Title: Arabidopsis thaliana FDH1, Formate dehydrogenase, chloroplastic/mitochondrial

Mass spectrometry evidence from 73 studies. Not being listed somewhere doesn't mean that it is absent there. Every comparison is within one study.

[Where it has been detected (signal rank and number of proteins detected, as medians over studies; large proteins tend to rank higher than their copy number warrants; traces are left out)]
- cell suspension culture — no. 55 of 4800 (1 study)
- leaf trichomes — no. 28 of 940 (1 study)
- leaf epidermis — no. 120 of 3700 (1 study)
- seed — no. 91 of 1400 (3 studies, 46 to 110)
- leaf epidermis (Arabidopsis thaliana with Fusarium graminearum) — no. 160 of 3600 (1 study)
- whole plant — no. 180 of 4500 (4 studies, 130 to 730)
- seedling (Arabidopsis thaliana with Actinacidiphila cocklensis) — no. 190 of 2400 (1 study)
- dry seed — no. 210 of 2800 (1 study)
- seedling (Arabidopsis thaliana with Actinacidiphila bryophytorum) — no. 210 of 2400 (1 study)
- leaf — no. 270 of 2300 (16 studies, middle half 190 to 390)
- seedling — no. 410 of 3800 (21 studies, middle half 220 to 510)
- shoot — no. 520 of 4400 (5 studies, 280 to 740)
- rosette — no. 550 of 2500 (5 studies, 260 to 960)
- cultured cells — no. 930 of 3500 (3 studies, 220 to 1600)
- root — no. 1400 of 5700 (6 studies, 330 to 3100)
- embryo — no. 920 of 1900 (1 study)

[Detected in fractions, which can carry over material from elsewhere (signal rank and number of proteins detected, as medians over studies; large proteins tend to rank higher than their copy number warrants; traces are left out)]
- hypocotyl, cytosol — no. 19 of 2900 (1 study)
- cell suspension culture, soluble fraction — no. 110 of 6000 (1 study)
- seed, polysomes — no. 320 of 5300 (1 study)
- seed, monosomes — no. 360 of 6300 (1 study)
- hypocotyl, membranes — no. 140 of 910 (1 study)
- chloroplasts — no. 360 of 3700 (1 study)
- cotyledon, soluble fraction — no. 270 of 1800 (1 study)
- leaf, thylakoid membranes — no. 210 of 1100 (2 studies, 130 to 300)
- leaf apoplast, apoplastic fluid (Arabidopsis thaliana with Albugo candida) — no. 310 of 2000 (1 study)
- leaf, apoplastic fluid — no. 260 of 1300 (1 study)
- leaf nuclei, nuclear extract — no. 320 of 1600 (1 study)
- leaf, membranes — no. 490 of 2000 (2 studies, 410 to 580)
- leaf apoplast, apoplastic fluid (Arabidopsis thaliana with Albugo laibachii) — no. 510 of 2000 (1 study)
- leaf apoplast, apoplastic fluid — no. 500 of 1800 (1 study)
- shoot, thylakoids — no. 700 of 2600 (1 study)

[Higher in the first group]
- Cvi-0 vs Col-0, imbibed seeds, monosomal fraction — seeds of Arabidopsis thaliana accession Cvi-0 vs seeds of Arabidopsis thaliana accession Col-0 — 4.2-fold (n=3)
- Cvi-0 vs Col-0, imbibed seeds, polysomal fraction — seeds of Arabidopsis thaliana accession Cvi-0 vs seeds of Arabidopsis thaliana accession Col-0 — 1.9-fold (n=3)
- 150 mM NaCl for 2 days vs untreated, in Col-0 — seedlings of Arabidopsis thaliana Col-0 — 2.7-fold (n=3)
- var1-1 mutant vs wild type, under cold stress at 12 °C — whole Arabidopsis thaliana plants — 4.3-fold (n=3)
- light-grown vs dark-grown — Arabidopsis thaliana cell suspension cultures — 1.7-fold (n=4)
- carbon starvation vs control with carbon — Arabidopsis thaliana Col-0 plants — 2.3-fold (n=4)
- carbon starvation vs control with carbon, in atg5 knockout — Arabidopsis thaliana plants — 2.3-fold (n=4)
- carbon starvation vs control with carbon, in atg7 knockout — Arabidopsis thaliana plants — 2.4-fold (n=4)
- carbon starvation vs control with carbon, in atg8 nine-gene mutant — Arabidopsis thaliana plants — 2.4-fold (n=4)

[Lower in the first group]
- phosphate vs phosphate-starved — Arabidopsis thaliana suspension cell cultures — 2-fold (n=4)
- phosphite vs phosphate-starved — Arabidopsis thaliana suspension cell cultures — 1.5-fold (n=4)
- 48 h vs 26 h after imbibition — seeds of Arabidopsis thaliana Col-0 — 1.9-fold (n=3)
- 72 h vs 48 h after imbibition — seeds of Arabidopsis thaliana Col-0 — 1.7-fold (n=3)
- 48 h white light vs 0 h (etiolated) — whole seedlings of Arabidopsis thaliana Col-0 grown 3 days in the dark — 2-fold (n=3)
- 72 h white light vs 0 h (etiolated) — whole seedlings of Arabidopsis thaliana Col-0 grown 3 days in the dark — 1.9-fold (n=3)
- 96 h white light vs 0 h (etiolated) — whole seedlings of Arabidopsis thaliana Col-0 grown 3 days in the dark — 2.1-fold (n=3)
- lincomycin vs untreated, in Col-0 — 6-day-old Arabidopsis thaliana Col-0 seedlings — 1.6-fold (n=3)